# PS 38:6

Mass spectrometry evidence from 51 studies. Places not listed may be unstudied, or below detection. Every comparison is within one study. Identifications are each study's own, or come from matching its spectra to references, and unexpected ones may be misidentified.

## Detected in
* liver (Mus musculus)  8 studies
* kidney (Mus musculus)  3 studies
* skeletal muscle (Mus musculus)  3 studies
* retina (Mus musculus)  3 studies
* sciatic nerve (Mus musculus)  3 studies
* cerebral cortex (Mus musculus)  3 studies
* blood plasma (Homo sapiens)  2 studies
* brain (Mus musculus)  2 studies
* blood plasma (Mus musculus)  2 studies
* basal ganglia (Mus musculus)  2 studies
* cerebellum (Mus musculus)  2 studies
* hippocampus (Mus musculus)  2 studies
* olfactory bulb (Mus musculus)  2 studies
* cultured cells (Trypanosoma brucei brucei)  2 studies
* eggs (Aedes albopictus)  1 study
* leaf (Arabidopsis thaliana)  1 study
* larva (Danio rerio)  1 study
* white adipose tissue (Homo sapiens)  1 study
* Huh7 cells (Homo sapiens)  1 study
* Huh-7 Lok cells (Homo sapiens)  1 study
* subcutaneous adipose tissue (Homo sapiens)  1 study
* GSC 8-11 cells (Homo sapiens)  1 study
* liver (Homo sapiens)  1 study
* BT-549 cells (Homo sapiens)  1 study
* prostate (Homo sapiens)  1 study
* hepatocytes (Homo sapiens)  1 study
* HOG cells (Homo sapiens)  1 study
* adipose stem cells (Homo sapiens)  1 study
* neutrophils (Homo sapiens)  1 study
* RCC4 cells (Homo sapiens)  1 study
* glioblastoma stem cells (Homo sapiens)  1 study
* brown adipose tissue (Mus musculus)  1 study
* ear skin (Mus musculus)  1 study
* testis (Mus musculus)  1 study
* white adipose tissue (Mus musculus)  1 study
* dorsal root ganglion (Mus musculus)  1 study
* epididymal adipose tissue (Mus musculus)  1 study
* cortical neurons (Mus musculus)  1 study
* hypothalamus (Mus musculus)  1 study
* thalamus (Mus musculus)  1 study
* lung airways (Mus musculus)  1 study
* lung (Mus musculus)  1 study
* lung (Mus musculus with Mycobacterium tuberculosis)  1 study
* spinal cord (Mus musculus)  1 study
* blood serum (Mus musculus)  1 study
* heart (Mus musculus)  1 study
* portal vein plasma (Mus musculus)  1 study
* cecal contents (Mus musculus)  1 study
* supraspinatus muscle (Rattus norvegicus)  1 study
* distal colon (Rattus norvegicus)  1 study
* colon (Rattus norvegicus)  1 study
* intestinal neoplasm (Rattus norvegicus)  1 study

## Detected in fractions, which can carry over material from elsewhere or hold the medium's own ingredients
* skeletal muscle, mitochondria (Mus musculus)  1 study

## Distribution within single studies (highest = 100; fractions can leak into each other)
* Mus musculus: olfactory bulb 100, hippocampus 19, cerebral cortex 14, basal ganglia 12, down to medulla 3

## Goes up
* lauric acid-rich diet vs normal chow, both with vehicle — plasma of female mice with experimental autoimmune encephalomyelitis — 9-fold (n=9)
* eleostearic acid (25 µM, 8 h) vs vehicle, both with non-targeting siRNA — human BT-549 breast cancer cells — 1.7-fold (n=3)
* eleostearic acid (25 µM, 8 h) vs vehicle, both with ACSL1 siRNA — human BT-549 breast cancer cells — 1.7-fold (n=3)
* fish oil vs no fish oil, both with AOM — colon of rats — 2.2-fold (n=3)
* fish oil vs no fish oil, without tumor — distal colon of rats — 2.4-fold (n=3)
* infarct region 3 h after ischemia/reperfusion vs sham control — left ventricle heart tissue of mice — 3.5-fold (n=6)
* infarct region 24 h after ischemia/reperfusion vs sham control — left ventricle heart tissue of mice — 2.8-fold (n=6)
* infarct region 3 days after ischemia/reperfusion vs sham control — left ventricle heart tissue of mice — 1.7-fold (n=6)
* border region 3 h after ischemia/reperfusion vs sham control — left ventricle heart tissue of mice — 2.1-fold (n=6)
* border region 3 days after ischemia/reperfusion vs sham control — left ventricle heart tissue of mice — 1.6-fold (n=6)
* 12 weeks after Mycobacterium tuberculosis infection vs uninfected — lung of adult female BALB/c mice — 1.6-fold (n=5)
* house dust mite sensitization vs saline, filtered air — microdissected lung airways of adult male BALB/c mice — 2-fold (n=8)
* db/db diabetic vs db/m control — sciatic nerve of mice — 1.6-fold (n=10)
* aged (112 weeks) vs young (8 weeks) — femoral muscle of male C57BL/6J mice — 6.8-fold (n=5)
* Cre-positive (Myrf loss) vs Cre-negative, 12 weeks after tamoxifen — spinal cord of Plp1-iCKO-Myrf mice — 2.7-fold (n=5)
* Fads2 knockout vs wild type — testis of 8-10 week old male C57BL/6J mice — 2.7-fold (n=3)

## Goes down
* aged (112 weeks) vs young (8 weeks) — cerebral cortex of male C57BL/6J mice — 1.6-fold (n=5)
* CMPD1 (25 µM, 14 days) persister cells vs untreated parent cells — human RKI1 patient-derived glioblastoma stem cells — 7.4-fold (n=3)
* high fat diet vs control diet, in CHCHD10 S55L heterozygous mice — heart of 75-day-old mice — 1.8-fold (n=8)
* prostate cancer vs adjacent benign tissue — prostate tissue from prostate cancer patients — 1.5-fold (n=48)

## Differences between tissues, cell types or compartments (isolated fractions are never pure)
* cerebellum vs cerebral cortex — brain regions of 92-week-old wild-type C57BL/6N mice — 2.5-fold lower (n=16)
* olfactory bulb vs cerebral cortex — brain regions of 92-week-old wild-type C57BL/6N mice — 7.1-fold higher (n=15)